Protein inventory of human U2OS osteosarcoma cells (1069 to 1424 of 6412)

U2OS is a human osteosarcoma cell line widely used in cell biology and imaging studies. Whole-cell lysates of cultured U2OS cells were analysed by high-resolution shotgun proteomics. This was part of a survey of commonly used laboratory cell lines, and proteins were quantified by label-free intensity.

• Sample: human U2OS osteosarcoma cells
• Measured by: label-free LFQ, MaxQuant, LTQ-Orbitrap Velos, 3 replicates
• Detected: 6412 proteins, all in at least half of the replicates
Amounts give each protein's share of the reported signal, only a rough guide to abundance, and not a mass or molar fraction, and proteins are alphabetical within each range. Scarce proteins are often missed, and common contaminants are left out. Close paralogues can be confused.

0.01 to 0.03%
Protein AATF (AATF) [Q9NY61]; Abl interactor 1 (ABI1) [Q8IZP0]; Medium-chain specific acyl-CoA dehydrogenase, mitochondrial (ACADM) [P11310]; Acetyl-CoA acetyltransferase, mitochondrial (ACAT1) [P24752]; Cytosolic acyl coenzyme A thioester hydrolase (ACOT7) [O00154]; Peroxisomal acyl-coenzyme A oxidase 1 (ACOX1) [Q15067]; Alpha-centractin (ACTR1A) [P61163]; Double-stranded RNA-specific adenosine deaminase (ADAR) [P55265]; Adenosine kinase (ADK) [P55263].
Activity-dependent neuroprotector homeobox protein (ADNP) [Q9H2P0]; Protein argonaute-2 (AGO2) [Q9UKV8]; Aldo-keto reductase family 1 member A1 (AKR1A1) [P14550]; Aflatoxin B1 aldehyde reductase member 2 (AKR7A2) [O43488]; Methylmalonate-semialdehyde/malonate-semialdehyde dehydrogenase [acylating], mitochondrial (ALDH6A1) [Q02252]; 4-trimethylaminobutyraldehyde dehydrogenase (ALDH9A1) [P49189]; Anillin (ANLN) [Q9NQW6]; Acidic leucine-rich nuclear phosphoprotein 32 family member B (ANP32B) [Q92688]; AP-2 complex subunit mu (AP2M1) [Q96CW1].
AP-3 complex subunit beta-1 (AP3B1) [O00203]; AP-3 complex subunit delta-1 (AP3D1) [O14617]; Adenine phosphoribosyltransferase (APRT) [P07741]; Rho GTPase-activating protein 29 (ARHGAP29) [Q52LW3]; ADP-ribosylation factor-like protein 1 (ARL1) [P40616]; Arf-GAP with SH3 domain, ANK repeat and PH domain-containing protein 1 (ASAP1) [Q9ULH1]; ATPase family AAA domain-containing protein 2 (ATAD2) [Q6PL18]; Copper transport protein ATOX1 (ATOX1) [O00244]; Sodium/potassium-transporting ATPase subunit beta-3 (ATP1B3) [P54709].
ATP synthase peripheral stalk subunit OSCP, mitochondrial (ATP5PO) [P48047]; V-type proton ATPase subunit C 1 (ATP6V1C1) [P21283]; Ataxin-2-like protein (ATXN2L) [Q8WWM7]; Beta-2-microglobulin (B2M) [P61769]; cDNA FLJ57430, highly similar to DNA-directed RNA polymerase II 33 kDa polypeptide (EC 2.7.7.6) (B7Z6D1); Large proline-rich protein BAG6 (BAG6) [P46379]; Bleomycin hydrolase (BLMH) [Q13867]; Biliverdin reductase A (BLVRA) [P53004]; UPF0696 protein C11orf68 (C11orf68) [Q9H3H3].
Complement component 1 Q subcomponent-binding protein, mitochondrial (C1QBP) [Q07021]; Calcium-binding protein 39 (CAB39) [Q9Y376]; Calumenin (CALU) [O43852]; F-actin-capping protein subunit alpha-2 (CAPZA2) [P47755]; Carbonyl reductase [NADPH] 1 (CBR1) [P16152]; Cell division cycle and apoptosis regulator protein 1 (CCAR1) [Q8IX12]; CD59 glycoprotein (CD59) [P13987]; Cadherin-2 (CDH2) [P19022]; Cyclin-dependent kinase 2 (CDK2) [P24941].
Cyclin-dependent kinase 6 (CDK6) [Q00534]; Centrosomal protein of 135 kDa (CEP135) [Q66GS9]; Cofilin-2 (CFL2) [Q9Y281]; Protein CIP2A (CIP2A) [Q8TCG1]; CDGSH iron-sulfur domain-containing protein 2 (CISD2) [Q8N5K1]; CLIP-associating protein 1 (CLASP1) [Q7Z460]; ATP-dependent clpX-like chaperone, mitochondrial (CLPX) [O76031]; Cap-specific mRNA (nucleoside-2'-O-)-methyltransferase 1 (CMTR1) [Q8N1G2]; COP9 signalosome complex subunit 5 (COPS5) [Q92905].
COP9 signalosome complex subunit 6 (COPS6) [Q7L5N1]; Coronin-7 (CORO7) [P57737]; Cytochrome c oxidase assembly protein COX20, mitochondrial (COX20) [Q5RI15]; Cytochrome c oxidase subunit 6C (COX6C) [P09669]; Cytochrome c oxidase subunit 7A2, mitochondrial (COX7A2) [P14406]; Cleavage and polyadenylation specificity factor subunit 7 (CPSF7) [Q8N684]; Cartilage-associated protein (CRTAP) [O75718]; Quinone oxidoreductase (CRYZ) [Q08257]; Cleavage stimulation factor subunit 2 (CSTF2) [P33240].
Cleavage stimulation factor subunit 3 (CSTF3) [Q12996]; C-terminal-binding protein 2 (CTBP2) [P56545]; Catenin beta-1 (CTNNB1) [P35222]; Catenin delta-1 (CTNND1) [O60716]; Cullin-2 (CUL2) [Q13617]; Cullin-4B (CUL4B) [Q13620]; Cytochrome c (CYCS) [P99999]; Diacylglycerol lipase-beta (DAGLB) [Q8NCG7]; Aspartate--tRNA ligase, mitochondrial (DARS2) [Q6PI48].
DDB1- and CUL4-associated factor 13 (DCAF13) [Q9NV06]; Probable ATP-dependent RNA helicase DDX23 (DDX23) [Q9BUQ8]; ATP-dependent RNA helicase DDX54 (DDX54) [Q8TDD1]; ATP-dependent RNA helicase DHX29 (DHX29) [Q7Z478]; Dihydrolipoyllysine-residue acetyltransferase component of pyruvate dehydrogenase complex, mitochondrial (DLAT) [P10515]; Dihydrolipoyl dehydrogenase, mitochondrial (DLD) [P09622]; Disks large-associated protein 5 (DLGAP5) [Q15398]; DNA methyltransferase 1-associated protein 1 (DMAP1) [Q9NPF5]; DnaJ homolog subfamily A member 3, mitochondrial (DNAJA3) [Q96EY1].
DnaJ homolog subfamily B member 12 (DNAJB12) [Q9NXW2]; DnaJ homolog subfamily C member 10 (DNAJC10) [Q8IXB1]; DnaJ homolog subfamily C member 8 (DNAJC8) [O75937]; Dipeptidyl peptidase 3 (DPP3) [Q9NY33]; Protein Dr1 (DR1) [Q01658]; Cytoplasmic dynein 1 light intermediate chain 2 (DYNC1LI2) [O43237]; Probable rRNA-processing protein EBP2 (EBNA1BP2) [Q99848]; Ethylmalonyl-CoA decarboxylase (ECHDC1) [Q9NTX5]; Eukaryotic translation initiation factor 2A (EIF2A) [Q9BY44].
Translation initiation factor eIF2B subunit gamma (EIF2B3) [Q9NR50]; Eukaryotic translation initiation factor 2 subunit 2 (EIF2S2) [P20042]; Very long chain fatty acid elongase 5 (ELOVL5) [Q9NYP7]; Elongator complex protein 1 (ELP1) [O95163]; ER membrane protein complex subunit 1 (EMC1) [Q8N766]; Endoplasmic reticulum membrane protein complex subunit 7 (EMC7) [Q9NPA0]; Emerin (EMD) [P50402]; Echinoderm microtubule-associated protein-like 4 (EML4) [Q9HC35]; ELKS/Rab6-interacting/CAST family member 1 (ERC1) [Q8IUD2].
General transcription and DNA repair factor IIH helicase subunit XPD (ERCC2) [P18074]; Erlin-1 (ERLIN1) [O75477]; Electron transfer flavoprotein subunit alpha, mitochondrial (ETFA) [P13804]; Exocyst complex component 7 (EXOC7) [Q9UPT5]; Constitutive coactivator of PPAR-gamma-like protein 1 (FAM120A) [Q9NZB2]; Protein FAM98A (FAM98A) [Q8NCA5]; FH1/FH2 domain-containing protein 1 (FHOD1) [Q9Y613]; Protein flightless-1 homolog (FLII) [Q13045]; Protein furry homolog-like (FRYL) [O94915].
Far upstream element-binding protein 3 (FUBP3) [Q96I24]; Glycine cleavage system H protein, mitochondrial (GCSH) [P23434]; GRB10-interacting GYF protein 2 (GIGYF2) [Q6Y7W6]; Guanine nucleotide-binding protein subunit alpha-13 (GNA13) [Q14344]; Golgin subfamily A member 4 (GOLGA4) [Q13439]; COP9 signalosome complex subunit 1 (GPS1) [Q13098]; Phospholipid hydroperoxide glutathione peroxidase GPX4 (GPX4) [P36969]; Probable glutathione peroxidase 8 (GPX8) [Q8TED1]; GRIP1-associated protein 1 (GRIPAP1) [Q4V328].
Glutathione reductase, mitochondrial (GSR) [P00390]; General transcription factor 3C polypeptide 1 (GTF3C1) [Q12789]; Glycogen [starch] synthase, muscle (GYS1) [P13807]; Hydroxyacyl-coenzyme A dehydrogenase, mitochondrial (HADH) [Q16836]; Putative uncharacterized protein HCFC1 (HCFC1) [A6NEM2]; Protein deacetylase HDAC6 (HDAC6) [Q9UBN7]; Hepatocyte growth factor-regulated tyrosine kinase substrate (HGS) [O14964]; 3-hydroxyisobutyryl-CoA hydrolase, mitochondrial (HIBCH) [Q6NVY1]; Huntingtin-interacting protein 1-related protein (HIP1R) [O75146].
Signal peptide peptidase (HM13) [Q8TCT9]; Heme oxygenase 2 (HMOX2) [P30519]; Heterogeneous nuclear ribonucleoprotein U-like protein 1 (HNRNPUL1) [Q9BUJ2]; Hypoxanthine-guanine phosphoribosyltransferase (HPRT1) [P00492]; Peroxisomal multifunctional enzyme type 2 (HSD17B4) [P51659]; Putative heat shock protein HSP 90-beta 4 (HSP90AB4P) [Q58FF6]; 10 kDa heat shock protein, mitochondrial (HSPE1) [P61604]; Protein HTATIP2 (HTATIP2) [Q9BUP3]; Immediate early response 3-interacting protein 1 (IER3IP1) [Q9Y5U9].
Insulin-like growth factor 2 mRNA-binding protein 2 (IGF2BP2) [Q9Y6M1]; Protein Red (IK) [Q13123]; Inhibitor of nuclear factor kappa-B kinase-interacting protein (IKBIP) [Q70UQ0]; Integrin alpha-5 (ITGA5) [P08648]; Integrin alpha-V (ITGAV) [P06756]; Bifunctional arginine demethylase and lysyl-hydroxylase JMJD6 (JMJD6) [Q6NYC1]; cDNA FLJ60424, highly similar to Junction plakoglobin (JUP) [C9JKY1]; Kinesin-like protein KIF11 (KIF11) [P52732]; KIF-binding protein (KIFBP) [Q96EK5].
Laminin subunit gamma-1 (LAMC1) [P11047]; Lysosome-associated membrane glycoprotein 2 (LAMP2) [P13473]; LanC-like protein 2 (LANCL2) [Q9NS86]; Mitochondrial proton/calcium exchanger protein (LETM1) [O95202]; DNA ligase 1 (LIG1) [P18858]; Leucine-rich repeat-containing protein 40 (LRRC40) [Q9H9A6]; U6 snRNA-associated Sm-like protein LSm2 (LSM2) [Q9Y333]; Lanosterol synthase (LSS) [P48449]; Mitotic spindle assembly checkpoint protein MAD2A (MAD2L1) [Q13257].
MAP7 domain-containing protein 1 (MAP7D1) [Q3KQU3]; S-adenosylmethionine synthase isoform type-2 (MAT2A) [P31153]; Methyl-CpG-binding domain protein 3 (MBD3) [O95983]; [F-actin]-monooxygenase MICAL2 (MICAL2) [O94851]; Double-strand break repair protein MRE11 (MRE11) [P49959]; Methylsterol monooxygenase 1 (MSMO1) [Q15800]; S-methyl-5'-thioadenosine phosphorylase (MTAP) [Q13126]; Monofunctional C1-tetrahydrofolate synthase, mitochondrial (MTHFD1L) [Q6UB35]; Myb-binding protein 1A (MYBBP1A) [Q9BQG0].
Myosin-14 (MYH14) [Q7Z406]; N-acetyl-D-glucosamine kinase (NAGK) [Q9UJ70]; Nucleosome assembly protein 1-like 1 (NAP1L1) [P55209]; Nucleosome assembly protein 1-like 4 (NAP1L4) [Q99733]; Gamma-soluble NSF attachment protein (NAPG) [Q99747]; Nuclear cap-binding protein subunit 1 (NCBP1) [Q09161]; BOS complex subunit NCLN (NCLN) [Q969V3]; Kinetochore protein NDC80 homolog (NDC80) [O14777]; Cytochrome c oxidase subunit NDUFA4 (NDUFA4) [O00483].
NADH dehydrogenase [ubiquinone] 1 subunit C2 (NDUFC2) [O95298]; NADH-ubiquinone oxidoreductase 75 kDa subunit, mitochondrial (NDUFS1) [P28331]; NADH dehydrogenase [ubiquinone] iron-sulfur protein 3, mitochondrial (NDUFS3) [O75489]; NADH dehydrogenase [ubiquinone] iron-sulfur protein 4, mitochondrial (NDUFS4) [O43181]; NADH dehydrogenase [ubiquinone] flavoprotein 1, mitochondrial (NDUFV1) [P49821]; Negative elongation factor B (NELFB) [Q8WX92]; Nexilin (NEXN) [Q0ZGT2]; Merlin (NF2) [P35240]; Protein Niban 2 (NIBAN2) [Q96TA1].
Protein NipSnap homolog 3A (NIPSNAP3A) [Q9UFN0]; Nicotinamide N-methyltransferase (NNMT) [P40261]; Nucleolar complex protein 4 homolog (NOC4L) [Q9BVI4]; Nucleolar protein 14 (NOP14) [P78316]; Nuclear protein localization protein 4 homolog (NPLOC4) [Q8TAT6]; Neuroplastin (NPTN) [Q9Y639]; Cytosolic purine 5'-nucleotidase (NT5C2) [P49902]; Cytosolic Fe-S cluster assembly factor NUBP2 (NUBP2) [Q9Y5Y2]; Diphosphoinositol polyphosphate phosphohydrolase 3-beta (NUDT11) [Q96G61].
Nuclear pore complex protein Nup214 (NUP214) [P35658]; Nucleoporin p54 (NUP54) [Q7Z3B4]; Oxysterol-binding protein-related protein 8 (OSBPL8) [Q9BZF1]; Ubiquitin thioesterase OTUB1 (OTUB1) [Q96FW1]; Polyadenylate-binding protein 2 (PABPN1) [Q86U42]; Platelet-activating factor acetylhydrolase IB subunit alpha1 (PAFAH1B3) [Q15102]; Serine/threonine-protein kinase PAK 2 (PAK2) [Q13177]; Lymphokine-activated killer T-cell-originated protein kinase (PBK) [Q96KB5]; Programmed cell death protein 6 (PDCD6) [O75340].
Pyridoxal kinase (PDXK) [O00764]; Xaa-Pro dipeptidase (PEPD) [P12955]; Peroxisomal biogenesis factor 19 (PEX19) [P40855]; Prefoldin subunit 2 (PFDN2) [Q9UHV9]; ATP-dependent 6-phosphofructokinase, muscle type (PFKM) [P08237]; Serine/threonine-protein phosphatase PGAM5, mitochondrial (PGAM5) [Q96HS1]; 6-phosphogluconolactonase (PGLS) [O95336]; Membrane-associated progesterone receptor component 2 (PGRMC2) [O15173]; Phosphatidylinositol 5-phosphate 4-kinase type-2 alpha (PIP4K2A) [P48426].
Plasminogen receptor (KT) (PLGRKT) [Q9HBL7]; Procollagen-lysine,2-oxoglutarate 5-dioxygenase 2 (PLOD2) [O00469]; Multifunctional procollagen lysine hydroxylase and glycosyltransferase LH3 (PLOD3) [O60568]; Plastin-1 (PLS1) [Q14651]; Phosphomannomutase 2 (PMM2) [O15305]; Mitochondrial-processing peptidase subunit beta (PMPCB) [O75439]; Pinin (PNN) [Q9H307]; DNA-directed RNA polymerases I, II, and III subunit RPABC3 (POLR2H) [P52434]; Liprin-beta-1 (PPFIBP1) [Q86W92].
Protein phosphatase methylesterase 1 (PPME1) [Q9Y570]; Phostensin (PPP1R18) [Q6NYC8]; Protein phosphatase 1 regulatory subunit 7 (PPP1R7) [Q15435]; Serine/threonine-protein phosphatase 2A 56 kDa regulatory subunit delta isoform (PPP2R5D) [Q14738]; Peroxiredoxin-4 (PRDX4) [Q13162]; 5'-AMP-activated protein kinase catalytic subunit alpha-1 (PRKAA1) [Q13131]; cAMP-dependent protein kinase type I-alpha regulatory subunit (PRKAR1A) [P10644]; Protein kinase C alpha type (PRKCA) [P17252]; Protein kinase C iota type (PRKCI) [P41743].
Protein arginine N-methyltransferase 5 (PRMT5) [O14744]; Pre-mRNA-processing factor 6 (PRPF6) [O94906]; Protein PRRC2A (PRRC2A) [P48634]; Proteasome subunit beta type-1 (PSMB1) [P20618]; 26S proteasome non-ATPase regulatory subunit 5 (PSMD5) [Q16401]; Proteasome activator complex subunit 2 (PSME2) [Q9UL46]; Small ribosomal subunit protein mS39 (PTCD3) [Q96EY7]; Prostaglandin E synthase 2 (PTGES2) [Q9H7Z7]; Focal adhesion kinase 1 (PTK2) [Q05397].
Tyrosine-protein phosphatase non-receptor type 23 (PTPN23) [Q9H3S7]; Pyrroline-5-carboxylate reductase 1, mitochondrial (PYCR1) [P32322]; Ras-related protein Rab-1B (RAB1B/RAB1C) [Q9H0U4]; Ras-related protein Rab-6A (RAB6A) [P20340]; Ras-related protein Rab-8A (RAB8A) [P61006]; mRNA export factor RAE1 (RAE1) [P78406]; Ankycorbin (RAI14) [Q9P0K7]; RNA-binding protein Raly (RALY) [Q9UKM9]; Ras-related protein Rap-1b (RAP1B/RAP1BL) [P61224].
Reticulocalbin-2 (RCN2) [Q14257]; Raftlin (RFTN1) [Q14699]; E3 ubiquitin-protein ligase BRE1B (RNF40) [O75150]; Replication protein A 70 kDa DNA-binding subunit (RPA1) [P27694]; Ribosome production factor 2 homolog (RPF2) [Q9H7B2]; Ribosomal protein uL24-like (RPL26L1) [Q9UNX3]; Large ribosomal subunit protein eL28 (RPL28) [P46779]; Large ribosomal subunit protein uL30 (RPL7) [P18124]; Ribosomal protein uL30-like (RPL7L1) [Q6DKI1].
Small ribosomal subunit protein uS8 (RPS15A) [P62244]; Small ribosomal subunit protein eS17 (RPS17) [P08708]; Small ribosomal subunit protein eS21 (RPS21) [P63220]; Ribosomal protein S6 kinase alpha-3 (RPS6KA3) [P51812]; Ras-related protein R-Ras2 (RRAS2) [P62070]; Reticulon-4 (RTN4) [Q9NQC3]; Protein S100-A13 (S100A13) [Q99584]; Sacsin (SACS) [Q9NZJ4]; U4/U6.U5 tri-snRNP-associated protein 1 (SART1) [O43290].
Secretory carrier-associated membrane protein 3 (SCAMP3) [O14828]; Stearoyl-CoA desaturase (SCD) [O00767]; Sterol carrier protein 2 (SCP2) [P22307]; Protein scribble homolog (SCRIB) [Q14160]; Secernin-1 (SCRN1) [Q12765]; Protein SDA1 homolog (SDAD1) [Q9NVU7]; Stromal cell-derived factor 2-like protein 1 (SDF2L1) [Q9HCN8]; Signal peptidase complex catalytic subunit SEC11A (SEC11A) [P67812]; Protein transport protein Sec23A (SEC23A) [Q15436].
Protein transport protein Sec23B (SEC23B) [Q15437]; Protein transport protein Sec31A (SEC31A) [O94979]; Protein transport protein Sec61 subunit alpha isoform 1 (SEC61A1) [P61619]; Septin-6 (SEPTIN6) [Q14141]; Serpin B8 (SERPINB8) [P50452]; Splicing factor 3A subunit 2 (SF3A2) [Q15428]; Sideroflexin-1 (SFXN1) [Q9H9B4]; Sphingosine-1-phosphate lyase 1 (SGPL1) [O95470]; Small glutamine-rich tetratricopeptide repeat-containing protein alpha (SGTA) [O43765].
SH3 domain-containing kinase-binding protein 1 (SH3KBP1) [Q96B97]; Superkiller complex protein 3 (SKIC3) [Q6PGP7]; Superkiller complex protein 8 (SKIC8) [Q9GZS3]; Monocarboxylate transporter 1 (SLC16A1) [P53985]; Proton-coupled zinc antiporter SLC30A1 (SLC30A1) [Q9Y6M5]; Mothers against decapentaplegic homolog 2 (SMAD2) [Q15796]; SWI/SNF-related matrix-associated actin-dependent regulator of chromatin subfamily A member 1 (SMARCA1) [P28370]; SWI/SNF-related matrix-associated actin-dependent regulator of chromatin subfamily A member 4 (SMARCA4) [P51532]; SWI/SNF-related matrix-associated actin-dependent regulator of chromatin subfamily E member 1 (SMARCE1) [Q969G3].
Nonsense-mediated mRNA decay factor SMG8 (SMG8) [Q8ND04]; Small nuclear ribonucleoprotein Sm D1 (SNRPD1) [P62314]; Small nuclear ribonucleoprotein F (SNRPF) [P62306]; Putative small nuclear ribonucleoprotein G-like protein 15 (SNRPGP15/SNRPG) [A8MWD9]; Sorting nexin-1 (SNX1) [Q13596]; Sorting nexin-6 (SNX6) [Q9UNH7]; Sorbitol dehydrogenase (SORD) [Q00796]; SPARC (SPARC) [P09486]; SPATS2-like protein (SPATS2L) [Q9NUQ6].
Cytospin-A (SPECC1L) [Q69YQ0]; Signal recognition particle 14 kDa protein (SRP14) [P37108]; Signal recognition particle receptor subunit beta (SRPRB) [Q9Y5M8]; Serine/arginine repetitive matrix protein 2 (SRRM2) [Q9UQ35]; Serrate RNA effector molecule homolog (SRRT) [Q9BXP5]; Serine/arginine-rich splicing factor 5 (SRSF5) [Q13243]; Signal transducing adapter molecule 1 (STAM) [Q92783]; Signal transducing adapter molecule 2 (STAM2) [O75886]; Serine/threonine-protein kinase 38 (STK38) [Q15208].
Transcription elongation factor SPT6 (SUPT6H) [Q7KZ85]; Switch-associated protein 70 (SWAP70) [Q9UH65]; Symplekin (SYMPK) [Q92797]; Nesprin-2 (SYNE2) [Q8WXH0]; Deoxyribonuclease TATDN1 (TATDN1) [Q6P1N9]; Tubulin-specific chaperone D (TBCD) [Q9BTW9]; Transducin beta-like protein 3 (TBL3) [Q12788]; FAST kinase domain-containing protein 4 (TBRG4) [Q969Z0]; Alpha-globin transcription factor CP2 (TFCP2) [Q12800].
Tuftelin-interacting protein 11 (TFIP11) [Q9UBB9]; Thymidine kinase, cytosolic (TK1) [P04183]; Transmembrane 9 superfamily member 3 (TM9SF3) [Q9HD45]; Transmembrane emp24 domain-containing protein 2 (TMED2) [Q15363]; Lamina-associated polypeptide 2, isoform alpha (TMPO) [P42166]; Tensin-1 (TNS1) [Q9HBL0]; Tumor protein p53-inducible protein 11 (TP53I11) [O14683]; Tropomyosin alpha-4 chain (TPM4) [P67936]; E3 ubiquitin/ISG15 ligase TRIM25 (TRIM25) [Q14258].
E3 ubiquitin-protein ligase TRIM4 (TRIM4) [Q9C037]; Tumor susceptibility gene 101 protein (TSG101) [Q99816]; Translin-associated protein X (TSNAX) [Q99598]; Thiosulfate sulfurtransferase (TST) [Q16762]; Tubulin--tyrosine ligase-like protein 12 (TTLL12) [Q14166]; Tubulin beta chain (TUBB) [P07437]; Gamma-tubulin complex component 2 (TUBGCP2) [Q9BSJ2]; Thioredoxin reductase 1, cytoplasmic (TXNRD1) [Q16881]; NEDD8-activating enzyme E1 catalytic subunit (UBA3) [Q8TBC4].
Ubiquitin-associated protein 2-like (UBAP2L) [Q14157]; Ubiquitin-protein ligase E3A (UBE3A) [Q05086]; Ubiquilin-1 (UBQLN1) [Q9UMX0]; Ubiquitin carboxyl-terminal hydrolase isozyme L3 (UCHL3) [P15374]; Ubiquitin-fold modifier 1 (UFM1) [P61960]; Ubiquitin carboxyl-terminal hydrolase 10 (USP10) [Q14694]; Ubiquitin carboxyl-terminal hydrolase 11 (USP11) [P51784]; Ubiquitin carboxyl-terminal hydrolase 47 (USP47) [Q96K76]; U3 small nucleolar RNA-associated protein 15 homolog (UTP15) [Q8TED0].
Vesicle-associated membrane protein-associated protein A (VAPA) [Q9P0L0]; Vesicle-associated membrane protein-associated protein B/C (VAPB) [O95292]; Non-selective voltage-gated ion channel VDAC3 (VDAC3) [Q9Y277]; Vacuolar protein sorting-associated protein 45 (VPS45) [Q9NRW7]; Vacuolar protein sorting-associated protein VTA1 homolog (VTA1) [Q9NP79]; WASH complex subunit 4 (WASHC4) [Q2M389]; WW domain-binding protein 11 (WBP11) [Q9Y2W2]; WD repeat-containing protein 36 (WDR36) [Q8NI36]; WD repeat-containing protein 75 (WDR75) [Q8IWA0].
Methylosome protein WDR77 (WDR77) [Q9BQA1]; WD repeat-containing protein 82 (WDR82) [Q6UXN9]; ATP-dependent zinc metalloprotease YME1L1 (YME1L1) [Q96TA2]; 14-3-3 protein gamma (YWHAG) [P61981]; DBIRD complex subunit ZNF326 (ZNF326) [Q5BKZ1].